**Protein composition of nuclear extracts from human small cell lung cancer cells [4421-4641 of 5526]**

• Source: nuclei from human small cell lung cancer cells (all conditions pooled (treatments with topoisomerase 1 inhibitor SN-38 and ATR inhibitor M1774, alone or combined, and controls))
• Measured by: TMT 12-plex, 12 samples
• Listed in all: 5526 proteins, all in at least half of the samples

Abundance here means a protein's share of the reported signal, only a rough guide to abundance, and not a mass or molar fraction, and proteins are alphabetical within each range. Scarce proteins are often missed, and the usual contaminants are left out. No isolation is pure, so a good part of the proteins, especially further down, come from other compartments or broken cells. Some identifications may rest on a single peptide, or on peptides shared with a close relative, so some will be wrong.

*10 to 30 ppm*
• Acetyl-coenzyme A synthetase, cytoplasmic (ACSS2)  usual location: cytoplasm and cytosol
• Cytosolic carboxypeptidase 1 (AGTPBP1)  usual location: cytoplasm and cytosol
• AFG2-interacting ribosome maturation factor (AIRIM)  usual location: nucleus and cytoplasm
• Cyclin-dependent kinase 19 (CDK19)  usual location: cytoplasm and perinuclear region
• Centromere protein O (CENPO)  usual location: nucleus and chromosome
• Centromere protein X (CENPX)  usual location: nucleus and chromosome
• ATP-dependent RNA helicase DDX19A (DDX19A)  usual location: cytoplasm and nucleus
• Eukaryotic translation initiation factor 4E (EIF4E)  usual location: cytoplasm and p-body
• Eukaryotic translation initiation factor 4E type 2 (EIF4E2)  usual location: cytoplasm and p-body
• Tumor necrosis factor receptor superfamily member 6 (FAS)  usual location: cell membrane and membrane raft
• Extracellular matrix organizing protein FRAS1 (FRAS1)  usual location: cell membrane
• Guanidinoacetate N-methyltransferase (GAMT)
• Gem-associated protein 6 (GEMIN6)  usual location: nucleus and nucleoplasm
• EKC/KEOPS complex subunit GON7 (GON7)  usual location: nucleus
• Protein HEXIM1 (HEXIM1)  usual location: nucleus and cytoplasm
• Checkpoint protein HUS1 (HUS1)  usual location: nucleus and cytoplasm
• Kinesin-like protein KIF16B (KIF16B)  usual location: cytoplasm and cytoskeleton
• Melanoma-associated antigen D1 (MAGED1)  usual location: cytoplasm and cell membrane
• Mediator of RNA polymerase II transcription subunit 7 (MED7)  usual location: nucleus
• Nck-associated protein 5-like (NCKAP5L)  usual location: cytoplasm and cytoskeleton
• Nucleoside diphosphate kinase 6 (NME6)
• Nuclear speckle splicing regulatory protein 1 (NSRP1)  usual location: nucleus
• Phosphoglycerate mutase 2 (PGAM2)
• Membrane-associated tyrosine- and threonine-specific cdc2-inhibitory kinase (PKMYT1)  usual location: endoplasmic reticulum and Golgi
• DNA-directed RNA polymerase II subunit RPB11-a (POLR2J)  usual location: nucleus
• Serine/threonine-protein phosphatase 4 regulatory subunit 2 (PPP4R2)  usual location: cytoplasm and cytoskeleton
• 5'-AMP-activated protein kinase catalytic subunit alpha-1 (PRKAA1)  usual location: cytoplasm and nucleus
• Scavenger receptor cysteine-rich domain-containing protein SCART1 (SCART1)  usual location: membrane
• Protein sel-1 homolog 1 (SEL1L)  usual location: endoplasmic reticulum
• Solute carrier organic anion transporter family member 3A1 (SLCO3A1)  usual location: basolateral cell membrane and apical cell membrane
• Sarcolemmal membrane-associated protein (SLMAP)  usual location: cell membrane and sarcolemma
• Taste receptor type 2 member 14 (TAS2R14)  usual location: membrane
• Tonsoku-like protein (TONSL)  usual location: nucleus and chromosome
• Mitochondrial tRNA-specific 2-thiouridylase 1 (TRMU)  usual location: mitochondrion

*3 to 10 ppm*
• AP2-associated protein kinase 1 (AAK1)  usual location: cell membrane and membrane
• Beta-centractin (ACTR1B)  usual location: cytoplasm and cytoskeleton
• Brefeldin A-inhibited guanine nucleotide-exchange protein 1 (ARFGEF1)  usual location: cytoplasm and perinuclear region
• Rho GTPase-activating protein 18 (ARHGAP18)  usual location: cytoplasm
• ADP-ribosylation factor-like protein 10 (ARL10)
• Armadillo repeat-containing X-linked protein 3 (ARMCX3)  usual location: mitochondrion and cytoplasm
• Histone-lysine N-methyltransferase ASH1L (ASH1L)  usual location: nucleus and cell junction
• Tether containing UBX domain for GLUT4 (ASPSCR1)  usual location: endomembrane system and endoplasmic reticulum
• ATP synthase subunit epsilon-like protein, mitochondrial (ATP5F1EP2)  usual location: mitochondrion
• Apoptosis regulator Bcl-2 (BCL2)  usual location: mitochondrion and nucleus
• Mitochondrial chaperone BCS1 (BCS1L)  usual location: mitochondrion
• Bromodomain and PHD finger-containing protein 3 (BRPF3)  usual location: nucleus
• Uncharacterized protein C1orf21 (C1orf21)
• C2 calcium-dependent domain-containing protein 4B (C2CD4B)  usual location: nucleus
• C2 domain-containing protein 5 (C2CD5)  usual location: cytoplasmic vesicle membrane and cytoplasm
• Calcium-binding and coiled-coil domain-containing protein 1 (CALCOCO1)  usual location: cytoplasm and nucleus
• Capping protein, Arp2/3 and myosin-I linker protein 2 (CARMIL2)  usual location: cytoplasm and cytoskeleton
• Coiled-coil domain-containing protein 102A (CCDC102A)
• Cholecystokinin (CCK)  usual location: secreted
• CCAAT/enhancer-binding protein gamma (CEBPG)  usual location: nucleus
• Centromere protein P (CENPP)  usual location: nucleus and chromosome
• Coiled-coil-helix-coiled-coil-helix domain-containing protein 7 (CHCHD7)  usual location: mitochondrion
• Neural cell adhesion molecule L1-like protein (CHL1)  usual location: cell membrane and secreted
• Rab proteins geranylgeranyltransferase component A 1 (CHM)  usual location: cytoplasm and cytosol
• CLK4-associating serine/arginine rich protein (CLASRP)  usual location: nucleus
• CCR4-NOT transcription complex subunit 10 (CNOT10)  usual location: cytoplasm and nucleus
• Conserved oligomeric Golgi complex subunit 8 (COG8)  usual location: Golgi
• COMM domain-containing protein 6 (COMMD6)  usual location: nucleus and cytoplasm
• COP9 signalosome complex subunit 7b (COPS7B)  usual location: cytoplasm and nucleus
• Cytochrome c oxidase subunit 6A1, mitochondrial (COX6A1)  usual location: mitochondrion
• Complexin-2 (CPLX2)  usual location: cytoplasm and cytosol
• Death domain-containing protein CRADD (CRADD)  usual location: cytoplasm and nucleus
• Collagen triple helix repeat-containing protein 1 (CTHRC1)  usual location: secreted and extracellular space
• m7GpppX diphosphatase (DCPS)  usual location: cytoplasm and nucleus
• Probable ATP-dependent RNA helicase DDX59 (DDX59)  usual location: cytoplasm and nucleus
• Microprocessor complex subunit DGCR8 (DGCR8)  usual location: nucleus and nucleolus
• DIS3-like exonuclease 2 (DIS3L2)  usual location: cytoplasm and p-body
• Dynein axonemal heavy chain 8 (DNAH8)  usual location: cytoplasm and cytoskeleton
• Dynamin-binding protein (DNMBP)  usual location: cytoplasm and Golgi
• Developmentally-regulated GTP-binding protein 2 (DRG2)  usual location: nucleus and cytoplasm
• tRNA-dihydrouridine(16/17) synthase [NAD(P)(+)]-like (DUS1L)  usual location: cytoplasm and nucleus
• Dual specificity tyrosine-phosphorylation-regulated kinase 1A (DYRK1A)  usual location: nucleus
• Endoplasmic reticulum membrane protein complex subunit 7 (EMC7)  usual location: endoplasmic reticulum
• Epsin-1 (EPN1)  usual location: cytoplasm and cell membrane
• Glutamate-rich protein 6B (ERICH6B)
• ETS translocation variant 3 (ETV3)  usual location: nucleus
• Constitutive coactivator of PPAR-gamma-like protein 1 (FAM120A)  usual location: cytoplasm and cell membrane
• Protein FAM221A (FAM221A)
• Protein FAM83D (FAM83D)  usual location: cytoplasm and cytoskeleton
• F-box only protein 5 (FBXO5)  usual location: nucleus and cytoplasm
• F-box/WD repeat-containing protein 11 (FBXW11)  usual location: cytoplasm and nucleus
• F-BAR and double SH3 domains protein 1 (FCHSD1)  usual location: cytoplasm and perikaryon
• Fibronectin type III domain-containing protein 1 (FNDC1)  usual location: secreted
• Hepatocyte nuclear factor 3-alpha (FOXA1)  usual location: nucleus
• Protein furry homolog-like (FRYL)
• FUN14 domain-containing protein 1 (FUNDC1)  usual location: mitochondrion
• Gem-associated protein 8 (GEMIN8)  usual location: nucleus and gem
• Glutaredoxin-2, mitochondrial (GLRX2)  usual location: mitochondrion and nucleus
• Guanine nucleotide-binding protein subunit beta-5 (GNB5)  usual location: membrane
• Gasdermin-E (GSDME)  usual location: cell membrane and cytoplasm
• Histone deacetylase 4 (HDAC4)  usual location: nucleus and cytoplasm
• HLA class I histocompatibility antigen, C alpha chain (HLA-C)  usual location: cell membrane and endoplasmic reticulum
• Homeobox-containing protein 1 (HMBOX1)  usual location: nucleus and cytoplasm
• BLOC-2 complex member HPS6 (HPS6)  usual location: microsome membrane and cytoplasm
• Isocitrate dehydrogenase [NAD] subunit gamma, mitochondrial (IDH3G)  usual location: mitochondrion
• Interleukin-1 alpha (IL1A)  usual location: nucleus and cytoplasm
• Interleukin-34 (IL34)  usual location: secreted
• INO80 complex subunit E (INO80E)  usual location: nucleus
• Interleukin-1 receptor-associated kinase 1 (IRAK1)  usual location: cytoplasm and nucleus
• Insulin receptor substrate 2 (IRS2)  usual location: cytoplasm and cytosol
• Insulin gene enhancer protein ISL-1 (ISL1)  usual location: nucleus
• Isovaleryl-CoA dehydrogenase, mitochondrial (IVD)  usual location: mitochondrion
• E3 ubiquitin-protein ligase Jade-2 (JADE2)
• Janus kinase and microtubule-interacting protein 2 (JAKMIP2)  usual location: Golgi
• Kinesin-like protein KIF15 (KIF15)  usual location: cytoplasm and cytoskeleton
• Kinesin-like protein KIF3C (KIF3C)  usual location: cytoplasm and cytoskeleton
• Kelch-like protein 41 (KLHL41)  usual location: cytoplasm and cytoskeleton
• Protein lin-9 homolog (LIN9)  usual location: nucleus and nucleoplasm
• Lethal(2) giant larvae protein homolog 1 (LLGL1)  usual location: early endosome membrane and Golgi
• E3 ubiquitin-protein ligase LNX (LNX1)  usual location: cytoplasm
• Lysophospholipid acyltransferase 5 (LPCAT3)  usual location: endoplasmic reticulum
• Ligand-dependent nuclear receptor-interacting factor 1 (LRIF1)  usual location: chromosome and nucleus
• m-AAA protease-interacting protein 1, mitochondrial (MAIP1)  usual location: mitochondrion
• Protein MAL2 (MAL2)  usual location: cell membrane and apical cell membrane
• Mitogen-activated protein kinase kinase kinase 7 (MAP3K7)  usual location: cytoplasm and cell membrane
• Melanotransferrin (MELTF)  usual location: cell membrane
• Molybdate-anion transporter (MFSD5)  usual location: cell membrane
• Alpha-1,3-mannosyl-glycoprotein 2-beta-N-acetylglucosaminyltransferase (MGAT1)  usual location: Golgi and cytoplasm
• Multiple PDZ domain protein (MPDZ)  usual location: cell membrane and apical cell membrane
• Large ribosomal subunit protein mL51 (MRPL51)  usual location: mitochondrion
• Multivesicular body subunit 12B (MVB12B)  usual location: endosome and late endosome membrane
• NADH dehydrogenase [ubiquinone] 1 alpha subcomplex subunit 3 (NDUFA3)  usual location: mitochondrion
• Protein kinase C-binding protein NELL1 (NELL1)  usual location: cytoplasm and nucleus
• Neuroepithelial cell-transforming gene 1 protein (NET1)  usual location: cytoplasm and nucleus
• Protein Niban 3 (NIBAN3)
• Nicotinamide/nicotinic acid mononucleotide adenylyltransferase 3 (NMNAT3)  usual location: mitochondrion
• Nucleolar protein 3 (NOL3)  usual location: nucleus and nucleolus
• NPC intracellular cholesterol transporter 1 (NPC1)  usual location: late endosome membrane and lysosome
• Nuclear receptor subfamily 2 group C member 1 (NR2C1)  usual location: nucleus and pml body
• Nardilysin (NRDC)  usual location: mitochondrion and cell projection
• Netrin-G1 (NTNG1)  usual location: cell membrane
• NudC domain-containing protein 2 (NUDCD2)  usual location: chromosome and centromere
• Nuclear RNA export factor 5 (NXF5)  usual location: cytoplasm and nucleus
• ADP-ribose glycohydrolase OARD1 (OARD1)  usual location: nucleus and nucleoplasm
• Oxidation resistance protein 1 (OXR1)  usual location: mitochondrion
• Prolyl 4-hydroxylase subunit alpha-2 (P4HA2)  usual location: endoplasmic reticulum
• Paralemmin-1 (PALM)  usual location: cell membrane and cell projection
• Protein mono-ADP-ribosyltransferase PARP12 (PARP12)  usual location: nucleus and Golgi
• Programmed cell death protein 7 (PDCD7)  usual location: nucleus
• p53 and DNA damage-regulated protein 1 (PDRG1)  usual location: cytoplasm
• Astrocytic phosphoprotein PEA-15 (PEA15)  usual location: cytoplasm
• 6-phosphofructo-2-kinase/fructose-2,6-bisphosphatase 4 (PFKFB4)
• Polyhomeotic-like protein 2 (PHC2)  usual location: nucleus
• Phosphatidylinositol 4-kinase type 2-beta (PI4K2B)  usual location: cytoplasm and cytosol
• PMS1 protein homolog 1 (PMS1)  usual location: nucleus
• DNA polymerase iota (POLI)  usual location: nucleus
• Liprin-alpha-2 (PPFIA2)  usual location: cytoplasm and cell surface
• Protein phosphatase 1 regulatory subunit 3E (PPP1R3E)
• Protein kinase C delta type (PRKCD)  usual location: cytoplasm and perinuclear region
• Mitochondrial ribonuclease P catalytic subunit (PRORP)  usual location: mitochondrion
• Prostamide/prostaglandin F synthase (PRXL2B)  usual location: cytoplasm and cytosol
• Proteasome activator complex subunit 4 (PSME4)  usual location: cytoplasm and cytosol
• Phosphatidylserine synthase 1 (PTDSS1)  usual location: endoplasmic reticulum
• N-acetyltaurine hydrolase (PTER)  usual location: cytoplasm and cytosol
• Peptidyl-tRNA hydrolase (PTRH1)
• Peptide YY (PYY)  usual location: secreted
• Geranylgeranyl transferase type-2 subunit beta (RABGGTB)
• UV excision repair protein RAD23 homolog A (RAD23A)  usual location: nucleus
• DNA polymerase zeta catalytic subunit (REV3L)  usual location: nucleus
• RUN domain-containing protein 1 (RUNDC1)
• Small COPII coat GTPase SAR1B (SAR1B)  usual location: endoplasmic reticulum and Golgi
• Syntenin-1 (SDCBP)  usual location: cell junction and focal adhesion
• Protein transport protein Sec16A (SEC16A)  usual location: endoplasmic reticulum and Golgi
• Small glutamine-rich tetratricopeptide repeat-containing protein beta (SGTB)
• SHC-transforming protein 1 (SHC1)  usual location: cytoplasm and cell junction
• Large neutral amino acids transporter small subunit 3 (SLC43A1)  usual location: cell membrane and apical cell membrane
• High affinity cationic amino acid transporter 1 (SLC7A1)  usual location: cell membrane
• Stromal membrane-associated protein 2 (SMAP2)  usual location: cytoplasm
• Essential MCU regulator, mitochondrial (SMDT1)  usual location: mitochondrion
• Sorbin and SH3 domain-containing protein 1 (SORBS1)  usual location: cell junction and adherens junction
• Son of sevenless homolog 1 (SOS1)
• Transcription factor SOX-12 (SOX12)  usual location: nucleus
• Spermatogenesis-associated protein 33 (SPATA33)  usual location: cytoplasm and cytosol
• Sperm flagellar protein 2 (SPEF2)  usual location: cell projection and cilium
• Spindlin-4 (SPIN4)  usual location: cytoplasm and nucleus
• Signal transducer and activator of transcription 6 (STAT6)  usual location: cytoplasm and nucleus
• Syntaxin-16 (STX16)  usual location: Golgi and cytoplasm
• Syntaxin-1B (STX1B)  usual location: membrane and nucleus
• STAGA complex 65 subunit gamma (SUPT7L)  usual location: nucleus
• Synapsin-3 (SYN3)  usual location: cytoplasmic vesicle and secretory vesicle
• Nesprin-1 (SYNE1)  usual location: nucleus and cytoplasm
• Synaptophysin (SYP)  usual location: cytoplasmic vesicle and secretory vesicle
• Serine/threonine-protein kinase TAO2 (TAOK2)  usual location: cytoplasmic vesicle membrane and cytoplasm
• Telomeric repeat-binding factor 1 (TERF1)  usual location: nucleus and cytoplasm
• Testis-expressed protein 264 (TEX264)  usual location: endoplasmic reticulum and cytoplasmic vesicle
• Homeobox protein TGIF2LX (TGIF2LX)  usual location: nucleus
• Delta(14)-sterol reductase TM7SF2 (TM7SF2)  usual location: microsome membrane and endoplasmic reticulum
• Porimin (TMEM123)  usual location: membrane
• Transmembrane protein 126A (TMEM126A)  usual location: mitochondrion
• Transmembrane protein 70, mitochondrial (TMEM70)  usual location: mitochondrion
• Tropomodulin-1 (TMOD1)  usual location: cytoplasm and cytoskeleton
• Thymosin beta-15B (TMSB15B)  usual location: cytoplasm and cytoskeleton
• Torsin-2A (TOR2A)  usual location: endoplasmic reticulum
• TOX high mobility group box family member 3 (TOX3)  usual location: nucleus
• Apoptosis-stimulating of p53 protein 2 (TP53BP2)  usual location: cytoplasm and perinuclear region
• Tubulin polyglutamylase complex subunit 1 (TPGS1)  usual location: cytoplasm and cytoskeleton
• E3 ubiquitin-protein ligase TRIM35 (TRIM35)  usual location: cytoplasm and nucleus
• Cdc42-interacting protein 4 (TRIP10)  usual location: cytoplasm and cytoskeleton
• Tetratricopeptide repeat protein 27 (TTC27)
• Transcription termination factor 1 (TTF1)  usual location: nucleus and nucleolus
• Thioredoxin reductase 2, mitochondrial (TXNRD2)  usual location: mitochondrion
• Thymidylate synthase (TYMS)  usual location: nucleus and cytoplasm
• Ubiquitin-protein ligase E3B (UBE3B)  usual location: postsynaptic density
• Ufm1-specific protease 2 (UFSP2)  usual location: endoplasmic reticulum and cytoplasm
• Ubiquitin carboxyl-terminal hydrolase 1 (USP1)  usual location: nucleus
• Ubiquitin carboxyl-terminal hydrolase 8 (USP8)  usual location: cytoplasm and nucleus
• Vesicle-associated membrane protein 7 (VAMP7)  usual location: cytoplasmic vesicle and secretory vesicle membrane
• Vacuolar protein sorting-associated protein 11 homolog (VPS11)  usual location: endosome and late endosome membrane
• Telomerase Cajal body protein 1 (WRAP53)  usual location: nucleus and cajal body
• ATPase WRNIP1 (WRNIP1)  usual location: nucleus and cytoplasm
• Zinc fingers and homeoboxes protein 3 (ZHX3)  usual location: nucleus
• Zinc finger protein 280D (ZNF280D)  usual location: nucleus
• Zinc finger protein 507 (ZNF507)  usual location: nucleus
• Zinc finger protein 581 (ZNF581)  usual location: nucleus
• Zinc finger protein 765 (ZNF765)  usual location: nucleus
• Zinc finger protein ZPR1 (ZPR1)  usual location: nucleus and nucleolus
• ZZ-type zinc finger-containing protein 3 (ZZZ3)  usual location: nucleus